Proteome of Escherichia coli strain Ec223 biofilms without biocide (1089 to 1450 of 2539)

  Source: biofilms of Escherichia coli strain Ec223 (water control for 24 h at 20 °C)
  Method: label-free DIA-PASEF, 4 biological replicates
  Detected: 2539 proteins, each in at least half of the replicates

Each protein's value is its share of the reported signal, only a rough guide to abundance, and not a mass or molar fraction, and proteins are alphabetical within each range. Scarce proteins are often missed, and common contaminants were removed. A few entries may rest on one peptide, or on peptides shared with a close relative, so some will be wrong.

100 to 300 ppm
Putative acyl-CoA dehydrogenase AidB (aidB); Alanine racemase, biosynthetic (alr); HTH-type transcriptional regulator ArgP (argP); Protein AsmA (asmA); Cellulose synthase operon protein C (bcsC); Beta-barrel assembly-enhancing protease (bepA); Periplasmic beta-glucosidase (bglX); Citrate lyase alpha chain (citF); Cell division coordinator CpoB (cpoB); Cold shock-like protein CspD (cspD); Siroheme synthase (cysG); Cysteine synthase B (cysM); Diaminopimelate epimerase (dapF); Cell division protein DedD (dedD).
Co-chaperone protein DjlA (djlA); Chromosomal replication initiator protein DnaA (dnaA); Replicative helicase loader DnaC (dnaC); Multidrug export protein EmrA (emrA); GTPase Era (era); DNA-binding transcriptional activator EvgA (evgA); Malonyl CoA-acyl carrier protein transacylase (fabD); 3-ketoacyl-CoA thiolase FadA (fadA); Formate dehydrogenase-O iron-sulfur subunit (fdoH); 2Fe-2S ferredoxin (fdx); FKBP-type 16 kDa peptidyl-prolyl cis-trans isomerase (fkpB); Flagellar motor switch protein FliM (fliM); Dihydromonapterin reductase (folM); UDP-glucose 4-epimerase (galE).
Galactose-1-phosphate uridylyltransferase (galT); DNA-binding transcriptional regulator NtrC (glnG); Glycerol-3-phosphate regulon repressor (glpR); Glutaminase 1 (glsA1); Glutamate synthase [NADPH] small chain (gltD); Glutamate/aspartate import permease protein GltJ (gltJ); Guanosine-5'-triphosphate,3'-diphosphate pyrophosphatase (gppA); Uroporphyrinogen decarboxylase (hemE); Protoporphyrinogen IX dehydrogenase [quinone] (hemG); Ferrochelatase (hemH); Histidinol-phosphate aminotransferase (hisC); ATP phosphoribosyltransferase (hisG); Isoaspartyl peptidase (iaaA); Small heat shock protein IbpA (ibpA).
HTH-type transcriptional regulator IscR (iscR); Farnesyl diphosphate synthase (ispA); Uncharacterized tRNA/rRNA methyltransferase LasT (lasT); Lipopolysaccharide export system permease protein LptG (lptG); Transcriptional regulator LsrR (lsrR); Lysine--tRNA ligase, heat inducible (lysU); Protein MalY (malY); Cystathionine beta-lyase MetC (metC); Galactose/methyl galactoside import ATP-binding protein MglA (mglA); MltA-interacting protein (mipA); Membrane-bound lytic murein transglycosylase B (mltB); Transcriptional regulator MraZ (mraZ); UDP-N-acetylmuramoyl-L-alanyl-D-glutamate--2,6-diaminopimelate ligase (murE); Trifunctional NAD biosynthesis/regulator protein NadR (nadR).
Respiratory nitrate reductase 1 beta chain (narH); Nitrate/nitrite response regulator protein NarL (narL); ADP compounds hydrolase NudE (nudE); NADH-quinone oxidoreductase subunit N (nuoN); DNA-binding transcriptional dual regulator OxyR (oxyR); Polyamine export protein (paeA); Aspartate 1-decarboxylase (panD); Poly(A) polymerase I (pcnB); Pyridoxine/pyridoxal/pyridoxamine kinase (pdxK); 1-acyl-sn-glycerol-3-phosphate acyltransferase (plsC); Peptidyl-tRNA hydrolase (pth); Protease 3 (ptrA); Phosphoenolpyruvate-dependent phosphotransferase system (ptsP); 7-cyano-7-deazaguanine synthase (queC).
RNase adapter protein RapZ (rapZ); Probable pyridine nucleotide-disulfide oxidoreductase RclA (rclA); Phosphotransferase RcsD (rcsD); Ribosomal-protein-serine acetyltransferase (rimL); Ribosomal RNA large subunit methyltransferase I (rlmI); Dual-specificity RNA pseudouridine synthase RluF (rluF); ECF RNA polymerase sigma-E factor (rpoE); RNA polymerase sigma factor RpoS (rpoS); Anti-sigma-E factor RseA (rseA); Sulfate-binding protein (sbp); Protease 4 (sppA); Cysteine desulfurase (sufS); Sec-independent protein translocase protein TatB (tatB); Thioesterase 1/protease 1/lysophospholipase L1 (tesA).
tRNA sulfurtransferase (thiI); Thymidylate synthase (thyA); Thymidylate kinase (tmk); Lipopolysaccharide glucosyltransferase WaaG (waaG); Lipopolysaccharide core heptose(I) kinase WaaP (waaP); UPF0231 protein YacL (yacL); Uncharacterized oxidoreductase YbbO (ybbO); Putative acyl-CoA thioester hydrolase YbhC (ybhC); UPF0194 membrane protein YbhG (ybhG); Probable L,D-transpeptidase YbiS (ybiS); UPF0260 protein YcgN (ycgN); Putative double-stranded DNA mimic protein YciU (yciU); Ras-like GTPase YcjX (ycjX); Protein YdeJ (ydeJ).
Uncharacterized oxidoreductase YdhV (ydhV); Putative NAD(P)H nitroreductase YdjA (ydjA); Inner membrane protein YebE (yebE); S-formylglutathione hydrolase YeiG (yeiG); Glutathione S-transferase YfcF (yfcF); UPF0313 protein YgiQ (ygiQ); Putative transport protein YhhT (yhhT); Uncharacterized protein YidR (yidR); 5-amino-6-(5-phospho-D-ribitylamino)uracil phosphatase YigB (yigB); UPF0718 protein YraQ (yraQ); Gamma-glutamylcyclotransferase family protein YtfP (ytfP); Cell division protein ZapD (zapD); Cell division protein ZipA (zipA); High-affinity zinc uptake system protein ZnuA (znuA).

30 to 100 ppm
Alkyl hydroperoxide reductase subunit F (ahpF); Glutamate-pyruvate aminotransferase AlaA (alaA); (S)-ureidoglycine aminohydrolase (allE); D-alanyl-D-alanine-carboxypeptidase/endopeptidase AmpH (ampH); Class B acid phosphatase (aphA); L-arabinose-binding periplasmic protein (araF); N-acetyl-gamma-glutamyl-phosphate reductase (argC); Bifunctional polymyxin resistance protein ArnA (arnA); Undecaprenyl-phosphate 4-deoxy-4-formamido-L-arabinose transferase (arnC); FMN-dependent NADH:quinone oxidoreductase (azoR); Transcriptional regulatory protein BaeR (baeR); Cellulose biosynthesis protein BcsG (bcsG); Cellulose biosynthesis protein BcsQ (bcsQ).
Chemotaxis protein CheW (cheW); ATP-dependent Clp protease adapter protein ClpS (clpS); Cardiolipin synthase A (clsA); OriC-binding nucleoid-associated protein (cnu); Pantothenate kinase (coaA); Coenzyme A biosynthesis bifunctional protein CoaBC (coaBC); NAD-dependent protein deacylase (cobB); Copper-exporting P-type ATPase (copA); Magnesium and cobalt efflux protein CorC (corC); Sensor histidine kinase CpxA (cpxA); Peptide transporter CstA (cstA); Glutathione/L-cysteine transport system ATP-binding/permease protein CydC (cydC); Sulfate/thiosulfate import ATP-binding protein CysA (cysA).
Adenylyl-sulfate kinase (cysC); Sulfate adenylyltransferase subunit 1 (cysN); HTH-type transcriptional repressor CytR (cytR); dCTP deaminase (dcd); DNA-cytosine methyltransferase (dcm); Aerobic C4-dicarboxylate transport protein (dctA); Transcriptional regulatory protein DcuR (dcuR); Serine endoprotease DegS (degS); Diacylglycerol kinase (dgkA); Dipeptide transport system permease protein DppB (dppB); Disulfide bond formation protein B (dsbB); Dipeptide and tripeptide permease A (dtpA); Ecotin (eco).
Deferrochelatase (efeB); Enterobactin synthase component B (entB); D-erythrose-4-phosphate dehydrogenase (epd); Elongation factor P--(R)-beta-lysine ligase (epmA); Ethanolamine ammonia-lyase large subunit (eutB); Biopolymer transport protein ExbD (exbD); Exu regulon transcriptional regulator (exuR); Fatty acid oxidation complex subunit alpha (fadJ); Long-chain acyl-CoA thioesterase FadM (fadM); DNA-binding protein Fis (fis); Catecholate siderophore receptor Fiu (fiu); Flagellar hook-associated protein 1 (flgK); Dihydroneopterin triphosphate 2'-epimerase (folX).
Flavodoxin/ferredoxin--NADP reductase (fpr); Transcriptional repressor FrmR (frmR); Esterase FrsA (frsA); Cell division protein FtsN (ftsN); Cell division protein FtsP (ftsP); Transcriptional regulator GadE (gadE); NADP-specific glutamate dehydrogenase (gdhA); Guanine/hypoxanthine permease GhxP (ghxP); HTH-type transcriptional repressor GlaR (glaR); Protein GlcG (glcG); Bifunctional uridylyltransferase/uridylyl-removing enzyme (glnD); Lactoylglutathione lyase (gloA); HTH-type transcriptional regulator GntR (gntR).
Probable phosphoglycerate mutase GpmB (gpmB); L-glyceraldehyde 3-phosphate reductase (gpr); Glutaredoxin 4 (grxD); Bifunctional glutathionylspermidine synthetase/amidase (gss); Arabinose 5-phosphate isomerase GutQ (gutQ); Hydroxylamine reductase (hcp); Protein HdeD (hdeD); High frequency lysogenization protein HflD (hflD); Histidine biosynthesis bifunctional protein HisB (hisB); Imidazole glycerol phosphate synthase subunit HisH (hisH); Histidine biosynthesis bifunctional protein HisIE (hisI); Histidine/lysine/arginine/ornithine transport ATP-binding protein HisP (hisP); Hypoxanthine phosphoribosyltransferase (hpt).
ATP-dependent RNA helicase HrpA (hrpA); Co-chaperone protein HscB (hscB); Hydrogenase-2 operon protein HybA (hybA); Formate hydrogenlyase subunit 5 (hycE); Hydrogenase maturation factor HypB (hypB); Dihydroxy-acid dehydratase (ilvD); Acetolactate synthase isozyme 3 large subunit (ilvI); Lipopolysaccharide assembly protein B (lapB); Constitutive lysine decarboxylase (ldcC); Lipophilic envelope-spanning tunnel protein B (letB); 3-isopropylmalate dehydrogenase (leuB); Leu/Ile/Val-binding protein (livJ); Lipoprotein-releasing system transmembrane protein LolC (lolC).
Maltose/maltodextrin transport system permease protein MalF (malF); 4-alpha-glucanotransferase (malQ); Macrodomain Ter protein (matP); Cystathionine gamma-synthase (metB); 5-methyltetrahydropteroyltriglutamate--homocysteine methyltransferase (metE); Met repressor (metJ); HTH-type transcriptional regulator MlrA (mlrA); Membrane-bound lytic murein transglycosylase A (mltA); Molybdopterin synthase sulfur carrier subunit (moaD); Molybdopterin-synthase adenylyltransferase (moeB); Penicillin-binding protein 1A (mrcA); Protein-methionine-sulfoxide reductase catalytic subunit MsrP (msrP); Acidic protein MsyB (msyB).
Chromosome partition protein MukB (mukB); UDP-N-acetylenolpyruvoylglucosamine reductase (murB); UDP-N-acetylmuramoyl-tripeptide--D-alanyl-D-alanine ligase (murF); UDP-N-acetylglucosamine--N-acetylmuramyl-(pentapeptide) pyrophosphoryl-undecaprenol N-acetylglucosamine transferase (murG); Glutamate racemase (murI); DNA mismatch repair protein MutS (mutS); N-acetylglucosamine-6-phosphate deacetylase (nagA); N-acetylneuraminate lyase (nanA); Putative N-acetylmannosamine-6-phosphate 2-epimerase (nanE); Periplasmic nitrate reductase (napA); Cytochrome c-type protein NapC (napC); Nitrate/nitrite sensor protein NarQ (narQ); Nitrate/nitrite transporter NarU (narU).
Oxygen-insensitive NAD(P)H nitroreductase (nfsB); Transcriptional activator protein NhaR (nhaR); Arylamine N-acetyltransferase (nhoA); Lipoprotein 28 (nlpA); Bifunctional NAD(P)H-hydrate repair enzyme Nnr (nnr); HTH-type transcriptional repressor NsrR (nsrR); Dihydroneopterin triphosphate diphosphatase (nudB); Aminodeoxychorismate lyase (pabC); DNA topoisomerase 4 subunit B (parE); Probable cyclic di-GMP phosphodiesterase PdeK (pdeK); Pyridoxine/pyridoxamine 5'-phosphate oxidase (pdxH); Xaa-Pro aminopeptidase (pepP); Phosphatidylglycerophosphatase C (pgpC).
Protein PhoH (phoH); Deoxyribodipyrimidine photo-lyase (phrB); Serine recombinase PinQ (pinQ); Low-affinity putrescine importer PlaP (plaP); Phospholipase A1 (pldA); Nicotinamidase (pncA); NAD-dependent dihydropyrimidine dehydrogenase subunit PreA (preA); Peptide chain release factor RF1 (prfA); Psp operon transcriptional activator (pspF); Phosphate import ATP-binding protein PstB (pstB); Protease 2 (ptrB); HTH-type transcriptional regulator PuuR (puuR); 5-oxoprolinase subunit C (pxpC).
Quinone oxidoreductase 2 (qorB); Replication-associated recombination protein A (rarA); Ribonuclease BN (rbn); Ribokinase (rbsK); dTDP-glucose 4,6-dehydratase 2 (rffG); Glucose-1-phosphate thymidylyltransferase 2 (rffH); GTP cyclohydrolase-2 (ribA); Pyrimidine-specific ribonucleoside hydrolase RihA (rihA); [Ribosomal protein uS5]-alanine N-acetyltransferase (rimJ); 23S rRNA (guanine(745)-N(1))-methyltransferase (rlmA); Ribosomal RNA large subunit methyltransferase F (rlmF); Ribosomal RNA large subunit methyltransferase M (rlmM); Dual-specificity RNA pseudouridine synthase RluA (rluA).
Ribonuclease HI (rnhA); Regulator of sigma-E protease RseP (rseP); Ribosomal RNA small subunit methyltransferase D (rsmD); Ribosomal RNA small subunit methyltransferase E (rsmE); NTE family protein RssA (rssA); Holliday junction branch migration complex subunit RuvA (ruvA); Succinate semialdehyde dehydrogenase [NAD(P)+] Sad (sad); Succinate dehydrogenase hydrophobic membrane anchor subunit (sdhD); Selenocysteine-specific elongation factor (selB); Soluble lytic murein transglycosylase (slt); Ribosome rescue factor SmrB (smrB); Constitutive ornithine decarboxylase (speC); Polyamine aminopropyltransferase (speE).
Spermidine N(1)-acetyltransferase (speG); Glucitol operon repressor (srlR); Translocation and assembly module subunit TamA (tamA); Methyl-accepting chemotaxis protein II (tar); 3'-5' ssDNA/RNA exonuclease TatD (tatD); Taurine-binding periplasmic protein (tauA); Tellurite methyltransferase (tehB); Thiamine-monophosphate kinase (thiL); Low affinity tryptophan permease (tnaB); Trk system potassium uptake protein TrkA (trkA); tRNA (guanine-N(7)-)-methyltransferase (trmB); tRNA (guanosine(18)-2'-O)-methyltransferase (trmH); tRNA pseudouridine synthase A (truA).
Probable protein kinase UbiB (ubiB); Chorismate pyruvate-lyase (ubiC); 2-octaprenylphenol hydroxylase (ubiI); sn-glycerol-3-phosphate import ATP-binding protein UgpC (ugpC); Uracil-DNA glycosylase (ung); UvrABC system protein B (uvrB); 3-deoxy-D-manno-octulosonic acid transferase (waaA); Lipopolysaccharide heptosyltransferase 2 (waaF); Undecaprenyl-phosphate alpha-N-acetylglucosaminyl 1-phosphate transferase (wecA); UDP-N-acetylglucosamine 2-epimerase (wecB); UDP-N-acetyl-D-mannosamine dehydrogenase (wecC); Uncharacterized protein YacC (yacC); UPF0294 protein YafD (yafD).
Putative glutamine amidotransferase YafJ (yafJ); Putative HNH nuclease YajD (yajD); Inner membrane transport protein YbaT (ybaT); Uncharacterized ABC transporter ATP-binding protein YbbA (ybbA); Uncharacterized protein YbfA (ybfA); Putative gluconeogenesis factor (ybhK); Sugar phosphatase YbiV (ybiV); Putative transport protein YbjL (ybjL); Uncharacterized protein YcbJ (ycbJ); UPF0319 protein YccT (yccT); Chaperone protein YcdY (ycdY); Oxaloacetate tautomerase YcgM (ycgM); Protein YchN (ychN).
Acyl-CoA thioester hydrolase YciA (yciA); Uncharacterized oxidoreductase YciK (yciK); L-Ala-D/L-Glu epimerase (ycjG); Cold shock protein YdfK (ydfK); Putative selenoprotein YdfZ (ydfZ); Protein YdgA (ydgA); Uncharacterized protein YdhS (ydhS); Inner membrane protein YedI (yedI); Uncharacterized HTH-type transcriptional regulator YeeY (yeeY); Uncharacterized HTH-type transcriptional regulator YeiE (yeiE); Nucleoid-associated protein YejK (yejK); Inner membrane protein YejM (yejM); Putative lipoprotein YfiB (yfiB).
Uncharacterized protein YgaC (ygaC); Putative carbamoyltransferase YgeW (ygeW); Uncharacterized oxidoreductase YgfF (ygfF); Uncharacterized protein YggT (yggT); Uncharacterized oxidoreductase YgjR (ygjR); Probable HTH-type transcriptional regulator YhaJ (yhaJ); dTTP/UTP pyrophosphatase (yhdE); Intermembrane phospholipid transporter YhdP (yhdP); Probable ATP-binding protein YheS (yheS); Protein YhgF (yhgF); Probable lipoprotein YiaD (yiaD); Uncharacterized HTH-type transcriptional regulator YiaG (yiaG); Probable alcohol dehydrogenase (yiaY).
Uncharacterized protein YibI (yibI); Uncharacterized protein YiiQ (yiiQ); Uncharacterized protein YjbD (yjbD); Uncharacterized N-acetyltransferase YjgM (yjgM); Inner membrane protein YlaC (ylaC); Protein YmjC (ymjC); Uncharacterized protein YobH (yobH); Toxin YoeB (yoeB); Uncharacterized protein YpfJ (ypfJ); Flavodoxin YqcA (yqcA); Transcriptional regulator YqjI (yqjI); Putative carboxymethylenebutenolidase (ysgA); Cell division protein ZapA (zapA).
Cell division protein ZapE (zapE); Zinc/cadmium/lead-transporting P-type ATPase (zntA); Zinc uptake regulation protein (zur).